# Daphnia magna APZ42_028072 (NSFL1 cofactor p47)

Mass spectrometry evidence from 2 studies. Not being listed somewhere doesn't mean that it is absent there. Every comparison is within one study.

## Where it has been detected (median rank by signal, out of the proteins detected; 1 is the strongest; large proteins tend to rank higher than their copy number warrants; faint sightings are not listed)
- gut; #1400 of 5000 (1 study)
- whole body; #1400 of 4400 (1 study)
- whole organism; #1200 of 2300 (1 study)